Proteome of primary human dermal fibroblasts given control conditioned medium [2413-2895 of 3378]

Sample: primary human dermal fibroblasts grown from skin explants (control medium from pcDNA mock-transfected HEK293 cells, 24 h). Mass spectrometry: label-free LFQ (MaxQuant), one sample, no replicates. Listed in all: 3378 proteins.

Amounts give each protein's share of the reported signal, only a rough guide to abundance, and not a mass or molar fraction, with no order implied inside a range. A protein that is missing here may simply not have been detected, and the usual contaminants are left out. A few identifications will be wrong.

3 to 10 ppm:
AAMP; ABCF3; ABHD11; ABRAXAS2; ACADSB; ACAP2; ACBD5; ACOT8; ACSS2; ADAM17; ADAM9; ADH1B/ADH1A; AGA; AGK; AGO2; ALG1; ALG11; ALG9; AMDHD2; ANKMY2; ANKRD28; ANO6; AOX1; AP1S1.
AP1S2; APOOL; ARAP1; ARFGEF2; ARMC10; ARMCX2; ARMH3; ARPIN; ASAP1; ASCC1; ASCC2; ATAD1; ATP13A3; ATP6V0A1; ATXN2; B3GLCT; B4GALT1; BAIAP2; BCCIP; BCL10; BCLAF1; BGN; BICD2; BID.
BIN1; BORCS7; BSDC1; C1GALT1C1; C1orf198; C1S; CARMIL1; CARS2; CBS; CBX1; CCDC25; CCN1; CD248; CDK11A/CDK11B; CERT1; CETN2/CETN1; CHM; CHMP6; CHURC1; CLASP1; CLCC1; CLCN7; CLIC3; CLIP2.
CLMP; CLPTM1L; CLPX; CMBL; CMC2; CNOT9; CNRIP1; CNTNAP1; COA3; COG1; COG5; COG6; COG7; COL16A1; COMMD4; COMMD7; COMMD8; COPS7B; CORO7; COX7A2L; CPD; CRLF3; CSK; CTNNBL1.
CTSC; CTSS; CXCL12; CYGB; CYP20A1; DAP; DAPK3; DCAF8; DCTN5; DCXR; DDX39A; DENND10/DENND10P1; DHRS1; DHRSX; DIAPH2; DIS3; DLGAP4; DNAJC19; DNAJC2; DNM1; DPP7; DRAP1; EBP; EEFSEC.
EIF1B; EIF2AK4; EIF4E2; EMC8; EML3; ENPP1; ENPP2; EPB41L1; EPS15L1; FABP3; FADD; FAM136A; FAM162A; FAR1; FBLN1; FCHO2; FHOD1; FILIP1L; FKBP14; FN3KRP; FUT8; GABARAPL2; GAK; GALE.
GALNS; GCC1; GEMIN5; GLIPR1; GLMP; GLT8D2; GMDS; GNE; GOLGA5; GOLM1; GOSR2; GPSM1; GREM2; GRK2; GSTT1; HABP4; HACD2; HCFC1; HDGFL2; HINT2; HIP1; HMBS; HNRNPH3; HPCAL1/HPCA.
HSD3B7; HSPA13; HSPA14; HSPA2; HSPG2; HYPK; IFI35; IFITM2/IFITM3; IFT27; IGFBP4; IGFBP7; IKBKB; IMPDH1; INPPL1; IPO8; IQGAP3; IRF2BPL; IRF9; IRGQ; ISCU; ITCH; JAGN1; KIF1B; KIF2A.
L3HYPDH; LACTB2; LCMT1; LIN7C; LPCAT1; LRCH3; LSM14A; LSM4; M6PR; MAN2B2; MAPK9; MAPKAPK2; MAPRE3; MAVS; MCCC1; MCCC2; MFN2; MGMT; Mgu; MICAL2; MINDY4; MLKL; MMGT1; MMP2.
MON2; MPC2; MPDU1; MRE11; MRPL1; MRPL13; MRPL15; MRPL16; MRPL21; MRPL23; MRPL30; MRPL39; MRPL41; MRPL43; MRPL46; MRPL48; MRPL49; MRPL9; MRPS16; MRPS23; MRPS27; MRPS35; MRPS5; MSRA.
MTMR6; MTR; MTX2; MX1; MXRA8; MYBBP1A; MYCBP; MYCBP2; MYD88; MYO18A; NAA25; NAA35; NADK2; NCAPD2; NCAPH; NCBP1; NDUFAF2; NDUFB3; NDUFS7; NECTIN2; NEU1; NFASC; NFIX; NHERF1.
NIF3L1; NMD3; NMI; NMRAL1; NOLC1; NOSIP; NR2C2AP; NRP1; NT5C; NT5DC1; NTMT1; NTPCR; NUDCD3; NUDT4B/NUDT4/NUDT11/…; NUDT9; NUFIP2; NUMB; NUP58; OAS3; OCIAD2; OS9; OSBPL11; OSGEP; OVCA2.
PABPN1/BCL2L2; PACS2; PAPOLA/PAPOLG; PARP14; PARP9; PAWR; PC; PCBD1; PCYOX1L; PCYT2; PDPK1/PDPK2P; PDS5A; PDS5B; PDZRN3; PELO; PEX14; PEX19; PIEZO1; PIGT; PIP4P1; PKIG; PKN2; PLA2G15; PLSCR1.
POGLUT1; POLDIP2; POLR1C; PPFIA1; PPID; PPM1A; PPM1B; PPP1CC; PPP1R11; PPP1R12C; PPP1R21; PPP1R8; PPP2R5E; PPP3CB; PPP4R1; PPT1; PREB; PREPL; PRKACB; PRKCD; PRMT8; PRRC2A; PRUNE2; PSME4.
PSMG1; PTBP3; PTK2; PTP4A2; PTPN14; PTRHD1; PUM1; PXK; PYCR3; QSOX2; RAB22A; RAB32; RABEP2; RABGGTB; RABL3; RABL6; RAP1A; RAP2C; RAPH1; RARS2; RBBP9; RBFOX2; RBMS1; RBMX/RBMXL1.
RCC1; RECK; RETREG3; RETSAT; RFLNB; ROMO1; RPS6KB1/RPS6KB2; RTL8C; RUFY2; SAR1B; SCYL2; SELENOF; SEPTIN6; SF3B4; SF3B5; SGPL1; SHC1; SHOC2; SHPK; SLAIN2; SLC25A12; SLC25A22; SLC30A1; SLC30A7.
SLC38A2; SLC4A7; SLC7A5; SMAD3/SMAD2; SMAP2; SMYD5; SNRPB2; SNX27; SNX4; SRA1; SRGAP1; SRRM1; SSH3; SSRP1; STAT5B/STAT5A; STIM2; STK10; STK25; STK38; STK39; STRIP1; STRN4; STS; STX2.
STX4; SUMF1; SUPT16H; SYNC; SYNJ2BP; SZRD1; TACO1; TAOK3; TATDN1; TBC1D24; TBC1D2B; TBCE; TBL1XR1/TBL1Y/TBL1X; THUMPD1; TIA1; TIMP1; TIMP2; TKFC; TMCO1; TMOD2; TMX2; TOM1L2; TOMM22; TOMM5.
TOMM7; TOR1A; TPBG; TPR; TPRG1L; TPST1; TRA2B; TRADD; TRAPPC11; TRAPPC6B; TRAPPC8; TRIM21; TRIP4; TRNT1; TSC22D2; TST; TXN2; TXNDC9; TYMS; UBE2H; UBE4A; UBL4A; UBXN4; UCK2.
UFSP2; UPP1; USP24; VKORC1L1; VMP1; VPS18; VPS25; VPS26B; VPS26C; VPS33B; VPS36; VPS39; VPS50; WASH3P/WASH2P/WASH6P/…; WDR11; WDR13; WDR45B; WIPF1; WIPI2; WNK1; XPO5; YIPF3; YME1L1; YTHDF2.
ZPR1; ZRANB2; ZZEF1.